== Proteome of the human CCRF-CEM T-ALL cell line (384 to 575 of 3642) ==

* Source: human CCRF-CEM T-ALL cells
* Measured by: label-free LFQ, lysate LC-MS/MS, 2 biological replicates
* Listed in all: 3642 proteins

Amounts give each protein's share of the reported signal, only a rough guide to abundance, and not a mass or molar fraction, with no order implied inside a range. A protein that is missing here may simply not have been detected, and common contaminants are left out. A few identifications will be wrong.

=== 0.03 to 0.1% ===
Symbol	Protein id
AARS1	P49588
ABCE1	P61221
ACAT2	Q9BWD1
ACOT7/ACOT7L	O00154
ADH5	P11766
AIMP1	Q12904
AK2	P54819
AKR1A1	P14550
ALDH18A1	P54886
ANP32B	Q92688
ARPC2	O15144
ATP5PD	O75947
ATP5PO	P48047
BANF1	O75531
BOLA2	Q9H3K6
BTF3	P20290
C1QBP	Q07021
CAPG	P40121
CAPRIN1	Q14444
CBX5	P45973
CCAR2	Q8N163
CDK6	Q00534
CNN2	Q99439
COPB1	P53618
COPB2	P35606
COX4I1	P13073
CPNE1	Q99829
CS	O75390
CSDE1	O75534
CSNK2A1/CSNK2A3	P68400
CTPS1	P17812
DDX1	Q92499
DDX46	Q7L014
EIF2S2	P20042
EIF3D	O15371
EIF3E	P60228
EIF3I	Q13347
EIF3L	Q9Y262
EIF4H	Q15056
EIF5B	O60841
EVL	Q9UI08
EWSR1	Q01844
EZR	P15311
FEN1	P39748
FERMT3	Q86UX7
FH	P07954
G6PD	P11413
GLO1	Q04760
GSPT1	P15170
GTF2I/GTF2IRD2/GTF2IRD2B	P78347
H1-4/H1-1/H1-6	P10412
HADHA	P40939
HDAC1	Q13547
HDGF	P51858
HNRNPUL1	Q9BUJ2
HPRT1	P00492
HSD17B10	Q99714
HSP90AB2P	Q58FF8
IFI16	Q16666
IMMT	Q16891
KIF5B	P33176
KPNA2	P52292
LCK	P06239
LRRC59	Q96AG4
LTA4H	P09960
MAGOHB	Q96A72
MARS1	P56192
MKI67	P46013
MSH2	P43246
MTA2	O94776
MTPN	P58546
MYO18A	Q92614
MZB1	Q8WU39
NAA15	Q9BXJ9
NAPA/NAPB	P54920
NARS1	O43776
NOP58	Q9Y2X3
NUDT21	O43809
NUTF2	P61970
PDCD6IP	Q8WUM4
PDIA6	Q15084
PFAS	O15067
PLIN3	O60664
PRDX2	P32119
PRDX3	P30048
PRPS2	P11908
PSAP	P07602
PSMA1	P25786
PSMA4	P25789
PSMC1	P62191
PSMC2	P35998
PSMC5	P62195
PSMD11	O00231
PSMD13	Q9UNM6
PSMD3	O43242
PUF60	Q9UHX1
QARS1	P47897
RAB11B/RAB11A/RAB25	Q15907
RAB1B/RAB1C	Q9H0U4
RAB7A	P51149
RAC2	P15153
RALY	Q9UKM9
RANBP2/RGPD5/RGPD4	P49792
RARS1	P54136
RBM14	Q96PK6
RBM39	Q14498
RBM8A	Q9Y5S9
RCC1	P18754
RHOG	P84095
RNH1	P13489
RPA1	P27694
RPL13A/RPL13AP3	P40429
RPL22	P35268
RPL26	P61254
RPL27A	P46776
RPL31	P62899
RPL35A	P18077
RPL37A/RPL37AP8	P61513
RPN2	P04844
RPS10/RPS10P5	P46783
RPS17	P08708
RPS24	P62847
RPS26/RPS26P11	P62854
RPS7	P62081
RTCB	Q9Y3I0
SAFB	Q15424
SEPTIN2	Q15019
SF3A3	Q12874
SH2D1A	O60880
SH3BGRL3	Q9H299
SMARCA5	O60264
SMARCC1	Q92922
SMC1A	Q14683
SMC2	O95347
SMC3	Q9UQE7
SNRNP70	P08621
SNRPD1	P62314
SNU13	P55769
SRP9	P49458
SRRM2	Q9UQ35
SRSF2	Q01130
SRSF6	Q13247
SSB	P05455
STAT5B	P51692
STRAP	Q9Y3F4
TPP2	P29144
TRAP1	Q12931
U2AF2	P26368
UBE2N/UBE2NL	P61088
UBE2V1	Q13404
USP14	P54578
USP7	Q93009
VAT1	Q99536
VDAC3	Q9Y277
YWHAG	P61981
YWHAH	Q04917
ZAP70	P43403

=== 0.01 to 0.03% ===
Gene	Accession
ACIN1	Q9UKV3
ADSS2/ADSS1	P30520
AHSA1	O95433
AIP	O00170
ANP32E	Q9BTT0
ATP5F1C	P36542
ATXN10	Q9UBB4
BSG	P35613
DOCK2	Q92608
EIF3F	O00303
ERO1A/ERO1B	Q96HE7
FSCN1	Q16658
HADH	Q16836
HCLS1	P14317
HLA-A	P04439
HMGA1	P17096
KHDRBS1/KHDRBS2	Q07666
LAP3	P28838
MSH6	P52701
NUP93	Q8N1F7
PPM1G	O15355
PSMB1	P20618
PSMC4	P43686
PSMD6	Q15008
RPL19	P84098
RPS27	P42677
SARNP	P82979
SCP2	P22307
SMC4	Q9NTJ3
THRAP3	Q9Y2W1
TMSB10	P63313
TXNDC5	Q8NBS9
U2AF1/U2AF1L4	Q01081
UQCRC1	P31930
VPS13C	Q709C8